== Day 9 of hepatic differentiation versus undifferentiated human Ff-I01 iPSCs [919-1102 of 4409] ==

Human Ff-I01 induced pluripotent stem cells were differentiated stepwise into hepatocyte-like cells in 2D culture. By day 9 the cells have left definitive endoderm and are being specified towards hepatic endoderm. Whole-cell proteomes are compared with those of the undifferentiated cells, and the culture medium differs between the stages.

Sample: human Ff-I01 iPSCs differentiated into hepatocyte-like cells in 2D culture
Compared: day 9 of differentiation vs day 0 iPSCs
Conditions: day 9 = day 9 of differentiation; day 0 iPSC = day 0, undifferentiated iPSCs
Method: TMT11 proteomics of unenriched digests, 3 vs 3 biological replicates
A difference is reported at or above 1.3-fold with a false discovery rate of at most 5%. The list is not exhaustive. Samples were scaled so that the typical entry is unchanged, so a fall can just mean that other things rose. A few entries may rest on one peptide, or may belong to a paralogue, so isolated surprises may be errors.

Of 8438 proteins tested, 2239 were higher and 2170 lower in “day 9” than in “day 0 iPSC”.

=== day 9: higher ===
PRTG Protogenin [Q2VWP7] [3.4x, 3/3 agree]
GNA13 Guanine nucleotide-binding protein subunit alpha-13 [Q14344] [3.4x, 3/3 agree]
PROS1 Vitamin K-dependent protein S [P07225] [3.4x, 3/3 agree]
ANO10 Anoctamin-10 [Q9NW15] [3.4x, 3/3 agree]
CERS2 Ceramide synthase 2 [Q96G23] [3.4x, 3/3 agree]
LPGAT1 Acyl-CoA:lysophosphatidylglycerol acyltransferase 1 [Q92604] [3.4x, 3/3 agree]
SEC61A1 Protein transport protein Sec61 subunit alpha isoform 1 [B4DR61] [3.4x, 3/3 agree]
NEU1 Sialidase-1 [Q99519] [3.4x, 3/3 agree]
SORCS1 VPS10 domain-containing receptor SorCS1 [Q8WY21] [3.4x, 2/2 agree]
RER1 Protein RER1 [O15258] [3.4x, 3/3 agree]
SPIRE1 Protein spire homolog 1 [Q08AE8] [3.4x, 3/3 agree]
GDPD1 Lysophospholipase D GDPD1 [Q8N9F7] [3.4x, 3/3 agree]
DAB2 Disabled homolog 2 [P98082] [3.4x, 3/3 agree]
CCDC40 Coiled-coil domain-containing protein 40 [Q4G0X9] [3.4x, 3/3 agree]
HP1BP3 Heterochromatin protein 1-binding protein 3 [Q5SSJ5] [3.4x, 3/3 agree]
STT3B Dolichyl-diphosphooligosaccharide--protein glycosyltransferase subunit STT3B [Q8TCJ2] [3.4x, 3/3 agree]
SIPA1L2 Signal-induced proliferation-associated 1-like protein 2 [Q9P2F8] [3.4x, 3/3 agree]
CD63 Tetraspanin [F8VV56] [3.4x, 3/3 agree]
CKAP4 Cytoskeleton-associated protein 4 [Q07065] [3.4x, 3/3 agree]
NEMP1 Nuclear envelope integral membrane protein 1 [O14524] [3.4x, 3/3 agree]
LHFPL2 LHFPL tetraspan subfamily member 2 protein [Q6ZUX7] [3.4x, 3/3 agree]
AMFR E3 ubiquitin-protein ligase AMFR [Q9UKV5] [3.4x, 3/3 agree]
PBXIP1 Pre-B-cell leukemia transcription factor-interacting protein 1 [Q96AQ6] [3.4x, 3/3 agree]
TMEM43 Transmembrane protein 43 [Q9BTV4] [3.4x, 3/3 agree]
SIGIRR Single Ig IL-1-related receptor [Q6IA17] [3.4x, 3/3 agree]
BORCS6 BLOC-1-related complex subunit 6 [Q96GS4] [3.4x, 3/3 agree]
TRAK2 Trafficking kinesin-binding protein 2 [O60296] [3.3x, 3/3 agree]
RADIL Ras-associating and dilute domain-containing protein [B7Z2I1] [3.3x, 3/3 agree]
EMC7 Endoplasmic reticulum membrane protein complex subunit 7 [Q9NPA0] [3.3x, 3/3 agree]
MEST Mesoderm-specific transcript homolog protein [C9JW74] [3.3x, 3/3 agree]
F7 Coagulation factor VII [P08709] [3.3x, 3/3 agree]
PHACTR2 Phosphatase and actin regulator [J3KP75] [3.3x, 3/3 agree]
NOTCH2 Neurogenic locus notch homolog protein 2 [Q04721] [3.3x, 3/3 agree]
ZBED2 Zinc finger BED domain-containing protein 2 [Q9BTP6] [3.3x, 3/3 agree]
HSPA12B Heat shock 70 kDa protein 12B [Q96MM6] [3.3x, 3/3 agree]
PTMS Parathymosin [P20962] [3.3x, 3/3 agree]
PGM1 Phosphoglucomutase-1 [P36871] [3.3x, 3/3 agree]
DERL2 Derlin-2 [Q9GZP9] [3.3x, 3/3 agree]
ZNF91 Zinc finger protein 91 [Q05481] [3.3x, 3/3 agree]
RALY RNA-binding protein Raly [Q9UKM9] [3.3x, 3/3 agree]
SLC35D2 UDP-N-acetylglucosamine/UDP-glucose/GDP-mannose transporter [Q5VZJ2] [3.3x, 2/2 agree]
HMGN4 High mobility group nucleosome-binding domain-containing protein 4 [O00479] [3.3x, 3/3 agree]
FLNB Filamin-B [O75369] [3.3x, 3/3 agree]
C1QTNF6 Complement C1q tumor necrosis factor-related protein 6 [Q9BXI9] [3.3x, 3/3 agree]
ERP44 Endoplasmic reticulum resident protein 44 [Q9BS26] [3.3x, 3/3 agree]
CLK1 Dual specificity protein kinase CLK1 [P49759] [3.3x, 3/3 agree]
LTBP1 Latent-transforming growth factor beta-binding protein 1 [Q14766] [3.3x, 3/3 agree]
SPINT2 Kunitz-type protease inhibitor 2 [K7EM91] [3.3x, 3/3 agree]
EMC3 ER membrane protein complex subunit 3 [Q9P0I2] [3.3x, 3/3 agree]
NOSTRIN Nostrin [Q8IVI9] [3.3x, 3/3 agree]
PLXNA3 Plexin-A3 [P51805] [3.3x, 3/3 agree]
ZNF525 Zinc finger protein 525 [Q8N782] [3.2x, 3/3 agree]
TMEM41A Transmembrane protein 41A [H7BXL1] [3.2x, 3/3 agree]
MMGT1 ER membrane protein complex subunit 5 [Q8N4V1] [3.2x, 3/3 agree]
ZNF813 Zinc finger protein 813 [Q6ZN06] [3.2x, 3/3 agree]
SLC29A3 Equilibrative nucleoside transporter 3 [Q9BZD2] [3.2x, 3/3 agree]
CA2 Carbonic anhydrase 2 [P00918] [3.2x, 3/3 agree]
MYDGF Myeloid-derived growth factor [Q969H8] [3.2x, 3/3 agree]
LMF1 Lipase maturation factor 1 [F5H152] [3.2x, 3/3 agree]
SMAD6 Mothers against decapentaplegic homolog 6 [O43541] [3.2x, 3/3 agree]
ACP2 Lysosomal acid phosphatase [P11117] [3.2x, 3/3 agree]
ARSE Arylsulfatase E [F5H324] [3.2x, 3/3 agree]
COL2A1 Collagen alpha-1(II) chain [P02458] [3.2x, 3/3 agree]
SLC44A2 Choline transporter-like protein 2 [Q8IWA5] [3.2x, 3/3 agree]
ABCB6 ATP-binding cassette sub-family B member 6 [Q9NP58] [3.2x, 3/3 agree]
HDHD3 Haloacid dehalogenase-like hydrolase domain-containing protein 3 [Q9BSH5] [3.2x, 3/3 agree]
ATP6AP2 Renin receptor [O75787] [3.2x, 3/3 agree]
BNIP3 BCL2/adenovirus E1B 19 kDa protein-interacting protein 3 [B4DHJ7] [3.2x, 2/2 agree]
SETD7 Histone-lysine N-methyltransferase SETD7 [Q8WTS6] [3.2x, 3/3 agree]
STC1 Stanniocalcin-1 [P52823] [3.2x, 2/2 agree]
NAT14 Probable N-acetyltransferase 14 [Q8WUY8] [3.2x, 3/3 agree]
TMEM200B Transmembrane protein 200B [Q69YZ2] [3.2x, 3/3 agree]
SLC7A7 Y+L amino acid transporter 1 [Q9UM01] [3.2x, 3/3 agree]
TUSC3 Tumor suppressor candidate 3 [D6RDV0] [3.2x, 3/3 agree]
FAM241B Protein FAM241B [Q96D05] [3.2x, 3/3 agree]
ERICH5 Glutamate-rich protein 5 [Q6P6B1] [3.2x, 3/3 agree]
DNASE2 Deoxyribonuclease-2-alpha [O00115] [3.2x, 3/3 agree]
RETSAT All-trans-retinol 13,14-reductase [Q6NUM9] [3.2x, 3/3 agree]
SEC22B Vesicle-trafficking protein SEC22b [O75396] [3.1x, 3/3 agree]
MARVELD2 MARVEL domain-containing protein 2 [A1BQX2] [3.1x, 3/3 agree]
MAVS Mitochondrial antiviral-signaling protein [Q7Z434] [3.1x, 3/3 agree]
ZBTB10 Zinc finger and BTB domain-containing protein 10 [Q96DT7] [3.1x, 3/3 agree]
TMEM38B Trimeric intracellular cation channel type B [Q9NVV0] [3.1x, 3/3 agree]
DAP Death-associated protein 1 [P51397] [3.1x, 3/3 agree]
CACNB3 Voltage-dependent L-type calcium channel subunit beta-3 [F8VNV8] [3.1x, 3/3 agree]
F8W181 [3.1x, 3/3 agree]
ENTPD5 Ectonucleoside triphosphate diphosphohydrolase 5 [G3V4I0] [3.1x, 3/3 agree]
GDF3 Growth/differentiation factor 3 [Q9NR23] [3.1x, 3/3 agree]
PIGQ Phosphatidylinositol N-acetylglucosaminyltransferase subunit Q [Q9BRB3] [3.1x, 3/3 agree]
ZNF614 Zinc finger protein 614 [Q8N883] [3.1x, 2/2 agree]
CYP26A1 Cytochrome P450 26A1 [O43174] [3.1x, 3/3 agree]
HACD3 Very-long-chain (3R)-3-hydroxyacyl-CoA dehydratase 3 [Q9P035] [3.1x, 3/3 agree]

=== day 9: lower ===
UBR7 Putative E3 ubiquitin-protein ligase UBR7 [Q8N806] [2.8x, 3/3 agree]
VCL Vinculin [P18206] [2.8x, 3/3 agree]
DNAAF5 Dynein axonemal assembly factor 5 [Q86Y56] [2.8x, 3/3 agree]
TSEN15 tRNA-splicing endonuclease subunit Sen15 [Q8WW01] [2.8x, 3/3 agree]
TGS1 Trimethylguanosine synthase [Q96RS0] [2.7x, 3/3 agree]
HDAC4 Histone deacetylase 4 [F5H5W4] [2.7x, 3/3 agree]
CDH1 Cadherin-1 [P12830] [2.7x, 3/3 agree]
TSN Translin [E9PGT1] [2.7x, 3/3 agree]
SHANK2 SH3 and multiple ankyrin repeat domains protein 2 [A6NHU9] [2.7x, 3/3 agree]
WASF1 Actin-binding protein WASF1 [Q92558] [2.7x, 3/3 agree]
NUDC Nuclear migration protein nudC [Q9Y266] [2.7x, 3/3 agree]
ATXN3 Ataxin-3 [G3V3R7] [2.7x, 3/3 agree]
DNMT3B DNA (cytosine-5)-methyltransferase 3B [Q9UBC3] [2.7x, 3/3 agree]
OBI1 ORC ubiquitin ligase 1 [Q5W0B1] [2.7x, 3/3 agree]
FARSA Phenylalanine--tRNA ligase alpha subunit [Q9Y285] [2.7x, 3/3 agree]
PKIG cAMP-dependent protein kinase inhibitor gamma [Q5H937] [2.7x, 3/3 agree]
AASS Alpha-aminoadipic semialdehyde synthase, mitochondrial [Q9UDR5] [2.7x, 3/3 agree]
CSRP1 Cysteine and glycine-rich protein 1 [P21291] [2.7x, 3/3 agree]
ECD Protein ecdysoneless homolog [O95905] [2.7x, 3/3 agree]
PASK PAS domain-containing serine/threonine-protein kinase [Q96RG2] [2.7x, 3/3 agree]
SMC4 Structural maintenance of chromosomes protein 4 [Q9NTJ3] [2.7x, 3/3 agree]
SOX13 Transcription factor SOX-13 [Q9UN79] [2.7x, 3/3 agree]
YWHAB 14-3-3 protein beta/alpha [P31946] [2.7x, 3/3 agree]
HAUS1 HAUS augmin-like complex subunit 1 [Q96CS2] [2.7x, 3/3 agree]
UNG Uracil-DNA glycosylase [P13051] [2.7x, 3/3 agree]
CRYBG1 Beta/gamma crystallin domain-containing protein 1 [Q9Y4K1] [2.7x, 3/3 agree]
TXNL4A Thioredoxin-like protein 4A [P83876] [2.7x, 3/3 agree]
AVEN Cell death regulator Aven [Q9NQS1] [2.7x, 3/3 agree]
TRIP13 Pachytene checkpoint protein 2 homolog [Q15645] [2.7x, 3/3 agree]
UBAC1 Ubiquitin-associated domain-containing protein 1 [Q9BSL1] [2.7x, 3/3 agree]
KLHDC4 Kelch domain-containing protein 4 [Q8TBB5] [2.7x, 3/3 agree]
CRIP2 Cysteine-rich protein 2 [H0YFA4] [2.7x, 2/2 agree]
PLK1 Serine/threonine-protein kinase PLK1 [P53350] [2.7x, 3/3 agree]
PLCB3 1-phosphatidylinositol 4,5-bisphosphate phosphodiesterase beta-3 [Q01970] [2.7x, 3/3 agree]
USP13 Ubiquitin carboxyl-terminal hydrolase 13 [Q92995] [2.7x, 3/3 agree]
ELP2 Elongator complex protein 2 [Q6IA86] [2.7x, 3/3 agree]
ZNF268 Zinc finger protein 10 [E7EV44] [2.7x, 3/3 agree]
PPP1R2 Protein phosphatase inhibitor 2 [P41236] [2.7x, 3/3 agree]
ARHGAP19 Rho GTPase-activating protein 19 [C9IZI4] [2.7x, 3/3 agree]
SRPK1 SRSF protein kinase 1 [Q96SB4] [2.7x, 3/3 agree]
ATXN10 Ataxin-10 [Q9UBB4] [2.7x, 3/3 agree]
AMD1 S-adenosylmethionine decarboxylase proenzyme [P17707] [2.7x, 3/3 agree]
FRAT2 GSK-3-binding protein FRAT2 [O75474] [2.7x, 2/2 agree]
TALDO1 Transaldolase [P37837] [2.7x, 3/3 agree]
CHAF1B Chromatin assembly factor 1 subunit B [Q13112] [2.7x, 3/3 agree]
NLN Neurolysin, mitochondrial [Q9BYT8] [2.7x, 3/3 agree]
NMRAL1 NmrA-like family domain-containing protein 1 [Q9HBL8] [2.7x, 3/3 agree]
RAP1GDS1 Rap1 GTPase-GDP dissociation stimulator 1 [P52306] [2.7x, 3/3 agree]
TTI1 TELO2-interacting protein 1 homolog [O43156] [2.7x, 3/3 agree]
ANO1 Anoctamin [E9PP68] [2.7x, 3/3 agree]
NAA50 N-alpha-acetyltransferase 50 [E7EQ69] [2.7x, 3/3 agree]
ZRANB3 DNA annealing helicase and endonuclease ZRANB3 [F5GYN7] [2.7x, 3/3 agree]
FAM124A Protein FAM124A [Q86V42] [2.7x, 3/3 agree]
ANAPC13 Anaphase-promoting complex subunit 13 [Q9BS18] [2.7x, 3/3 agree]
MRTFB Myocardin-related transcription factor B [Q9ULH7] [2.7x, 3/3 agree]
ZFAND5 AN1-type zinc finger protein 5 [O76080] [2.7x, 3/3 agree]
EHD4 EH domain-containing protein 4 [Q9H223] [2.7x, 3/3 agree]
DDT D-dopachrome decarboxylase [P30046] [2.6x, 3/3 agree]
USP25 Ubiquitin carboxyl-terminal hydrolase 25 [Q9UHP3] [2.6x, 3/3 agree]
DPH2 2-(3-amino-3-carboxypropyl)histidine synthase subunit 2 [Q9BQC3] [2.6x, 3/3 agree]
GALT Galactose-1-phosphate uridylyltransferase [P07902] [2.6x, 3/3 agree]
ANP32E Acidic leucine-rich nuclear phosphoprotein 32 family member E [Q9BTT0] [2.6x, 3/3 agree]
R3HDM1 R3H domain-containing protein 1 [Q15032] [2.6x, 3/3 agree]
SPRY4 Protein sprouty homolog 4 [Q9C004] [2.6x, 2/2 agree]
CASP9 Caspase [F8VVS7] [2.6x, 3/3 agree]
BCAR1 Breast cancer anti-estrogen resistance protein 1 [P56945] [2.6x, 3/3 agree]
UAP1 UDP-N-acetylhexosamine pyrophosphorylase [Q16222] [2.6x, 3/3 agree]
XPOT Exportin-T [O43592] [2.6x, 3/3 agree]
CCBL1 Kynurenine--oxoglutarate transaminase 1 [B7Z4W5] [2.6x, 3/3 agree]
PGAM1 Phosphoglycerate mutase 1 [P18669] [2.6x, 3/3 agree]
MYO1E Unconventional myosin-Ie [Q12965] [2.6x, 3/3 agree]
HMMR Hyaluronan mediated motility receptor [O75330] [2.6x, 3/3 agree]
PCM1 Pericentriolar material 1 protein [Q15154] [2.6x, 3/3 agree]
WDR45 WD repeat domain phosphoinositide-interacting protein 4 [C9J5L0] [2.6x, 2/2 agree]
HMGCS1 Hydroxymethylglutaryl-CoA synthase, cytoplasmic [Q01581] [2.6x, 3/3 agree]
PITPNB Phosphatidylinositol transfer protein beta isoform [P48739] [2.6x, 3/3 agree]
MAP2K6 Dual specificity mitogen-activated protein kinase kinase 6 [P52564] [2.6x, 3/3 agree]
TRIM2 Tripartite motif-containing protein 2 [Q9C040] [2.6x, 3/3 agree]
USP48 Ubiquitin carboxyl-terminal hydrolase 48 [Q86UV5] [2.6x, 3/3 agree]
GTSE1 G2 and S phase-expressed protein 1 [Q9NYZ3] [2.6x, 3/3 agree]
PALM3 Paralemmin-3 [A6NDB9] [2.6x, 3/3 agree]
XPO4 Exportin-4 [F2Z2X4] [2.6x, 3/3 agree]
ETF1 Eukaryotic peptide chain release factor subunit 1 [P62495] [2.6x, 3/3 agree]
OSBPL10 Oxysterol-binding protein-related protein 10 [Q9BXB5] [2.6x, 2/2 agree]
TP53I3 Quinone oxidoreductase PIG3 [Q53FA7] [2.6x, 3/3 agree]
LTA4H Leukotriene A-4 hydrolase [P09960] [2.6x, 3/3 agree]
FKBP1A Peptidyl-prolyl cis-trans isomerase FKBP1A [P62942] [2.6x, 3/3 agree]
RAD51 DNA repair protein RAD51 homolog 1 [Q06609] [2.6x, 3/3 agree]
NAA25 N-alpha-acetyltransferase 25, NatB auxiliary subunit [Q14CX7] [2.6x, 3/3 agree]
ZNF330 Zinc finger protein 330 [Q9Y3S2] [2.6x, 3/3 agree]
RAD18 E3 ubiquitin-protein ligase RAD18 [Q9NS91] [2.6x, 3/3 agree]
SLC4A7 Sodium bicarbonate cotransporter 3 [Q9Y6M7] [2.6x, 3/3 agree]